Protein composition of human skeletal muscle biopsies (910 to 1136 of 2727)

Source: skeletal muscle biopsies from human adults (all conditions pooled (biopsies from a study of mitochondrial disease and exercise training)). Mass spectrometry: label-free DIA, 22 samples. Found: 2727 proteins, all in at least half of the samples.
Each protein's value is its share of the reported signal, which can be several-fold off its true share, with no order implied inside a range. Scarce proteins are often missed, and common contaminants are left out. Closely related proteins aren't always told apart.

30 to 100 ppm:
ACADSB [P45954]
ADIPOQ [Q15848]
CHMP2A [O43633]
CMPK1 [P30085]
COA6 [Q5JTJ3]
COQ10A [Q96MF6]
EIF4A1 [P60842]
ENDOD1 [O94919]
HLA-E [P13747]
IPO5 [O00410]
LAMB1 [P07942]
MCU [Q8NE86]
MT-ND5 [P03915]
NAPA [P54920]
PTRHD1 [Q6GMV3]
RPL31 [P62899]
RPL4 [P36578]
RPL8 [P62917]
RPS10 [P46783]
RPS18 [P62269]
SAR1B [Q9Y6B6]
SEC24C [P53992]
SPR [P35270]
SYNCRIP [O60506]
UCHL1 [P09936]

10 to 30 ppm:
A1BG [P04217]
ACAD8 [Q9UKU7]
ACSF2 [Q96CM8]
ACY1 [Q03154]
ADHFE1 [Q8IWW8]
AKR1C2 [P52895]
AKR1C3 [P42330]
ALAD [P13716]
ALDH1L1 [O75891]
ALDH3A2 [P51648]
ALDH6A1 [Q02252]
AOC3 [Q16853]
APOA4 [P06727]
ARF3/ARF1 [P61204]
ARHGDIB [P52566]
ARMT1 [Q9H993]
ASAH1 [Q13510]
B2M [P61769]
B4DLN1 readthrough, cDNA FLJ60124, highly similar to Mitochondrial dicarboxylate carrier
BCAT2 [O15382]
BCL2L13 [Q9BXK5]
BLMH [Q13867]
C11orf54 [Q9H0W9]
CA4 [P22748]
CHMP4B [Q9H444]
CLIC5 [Q9NZA1]
COA3 [Q9Y2R0]
COQ6 [Q9Y2Z9]
CP [P00450]
CRKL [P46109]
CSE1L [P55060]
CTTN [Q14247]
CUL5 [Q93034]
CUTC [Q9NTM9]
DBT [P11182]
DCAF6 [Q58WW2]
DCUN1D2 [Q6PH85]
DDAH1 [O94760]
DDX1 [Q92499]
DDX39A [O00148]
DHX9 [Q08211]
DMAC1 [Q96GE9]
DNAJA4 [Q8WW22]
DNAJB4 [Q9UDY4]
DYNC1H1 [Q14204]
E5RI56 readthrough, S-phase kinase-associated protein 1
EIF1AY [O14602]
EIF2S3 [P41091]
EIF3A [Q14152]
EIF3L [Q9Y262]
EIF4B [P23588]
EIF5B [O60841]
ENOPH1 [Q9UHY7]
EPB41L2 [O43491]
EPM2A [O95278]
FECH [P22830]
FLNA [P21333]
FN3K [Q9H479]
FXN [Q16595]
FXR1 [A0A8V8TMQ1]
FXR2 [P51116]
GANAB [Q14697]
GGCT [O75223]
GLOD4 [Q9HC38]
GLUD1 [P00367]
GPX4 [P36969]
HDHD2 [Q9H0R4]
HIKESHI [Q53FT3]
HMGB2 [P26583]
HNRNPA3 [P51991]
HNRNPH2 [P55795]
HNRNPU [Q00839]
HSP90B1 [P14625]
IAH1 [Q2TAA2]
ISOC1 [Q96CN7]
ITGB1 [P05556]
ITIH4 [Q14624]
KARS1 [Q15046]
LAP3 [P28838]
LDHD [Q86WU2]
LMO7 [Q8WWI1]
LMOD2 [Q6P5Q4]
LSS [P48449]
MAP2K3 [P46734]
MAPK1 [P28482]
MAPK12 [P53778]
MAPRE2 [Q15555]
MCCC2 [Q9HCC0]
MCTS1 [Q9ULC4]
METTL26 [Q96S19]
MIEN1 [Q9BRT3]
MLIP [Q5VWP3]
MPC1 [Q9Y5U8]
MPC2 [O95563]
MPST [P25325]
MRPL44 [Q9H9J2]
MRPS7 [Q9Y2R9]
MTAP [Q13126]
MTDH [Q86UE4]
MYBPH [Q13203]
NAMPT [P43490]
NAXD [Q8IW45]
NIPSNAP3A [Q9UFN0]
NPLOC4 [Q8TAT6]
NT5C1A [Q9BXI3]
OCIAD1 [Q9NX40]
OGN [P20774]
OPA1 [O60313]
ORM2 [P19652]
OXSR1 [O95747]
PAFAH1B1 [P43034]
PCBP2 [Q15366]
PDCD5 [O14737]
PDK4 [Q16654]
PFDN2 [Q9UHV9]
PFDN6 [O15212]
PGAM1 [P18669]
PKIA [P61925]
PLCD4 [Q9BRC7]
PLIN2 [Q99541]
PLS3 [P13797]
PPA1 [Q15181]
PPA2 [Q9H2U2]
PPP1R27 [Q86WC6]
PPP1R7 [Q15435]
PPP3CA [Q08209]
PPP3R1 [P63098]
PPP5C [P53041]
PRELP [P51888]
PRKAA2 [P54646]
PRKCSH [P14314]
PROB1 [E7EW31]
PSMB2 [P49721]
PSMC1 [P62191]
PSMC4 [P43686]
PSMC5 [P62195]
PSMD11 [O00231]
PSMD12 [O00232]
PSMD13 [Q9UNM6]
PSMD3 [O43242]
PSMD6 [Q15008]
RAB11B [Q15907]
RAB21 [Q9UL25]
RAB5B [P61020]
RCSD1 [Q6JBY9]
RPL14 [P50914]
RPL15 [P61313]
RPL18 [Q07020]
RPL34 [P49207]
RPL7 [P18124]
RPL9 [P32969]
RPS11 [P62280]
RPS15A [P62244]
RPS17 [P08708]
RPS27 [P42677]
RPS3A [P61247]
RPS6 [P62753]
RPS8 [P62241]
RTRAF [Q9Y224]
S100A10 [P60903]
S100A11 [P31949]
SCO1 [O75880]
SDHC [Q99643]
SERPINB1 [P30740]
SERPINF1 [P36955]
SETD7 [Q8WTS6]
SH3GLB1 [Q9Y371]
SIRT5 [Q9NXA8]
SLC35A4 [L0R6Q1]
SMIM20 [Q8N5G0]
SMTNL2 [Q2TAL5]
SNAP29 [O95721]
SND1 [Q7KZF4]
SNX2 [O60749]
SPTA1 [P02549]
SRSF1 [Q07955]
STRAP [Q9Y3F4]
SVIL [O95425]
SYNJ2BP [P57105]
TACC2 [O95359]
TAGLN2 [P37802]
TATDN1 [Q6P1N9]
TBC1D17 [Q9HA65]
TGFBI [Q15582]
TIPRL [O75663]
TMEM126A [Q9H061]
TOM1 [O60784]
TPP1 [O14773]
TRIP10 [Q15642]
TRMT10C [Q7L0Y3]
TSN [Q15631]
TXLNB [Q8N3L3]
TXN2 [Q99757]
UBE2M [P61081]
UBL5 [Q9BZL1]
UQCC2 [Q9BRT2]
UTRN [P46939]
VAMP3 [Q15836]
XRCC5 [P13010]
XRCC6 [P12956]
YWHAH [Q04917]
YWHAQ [P27348]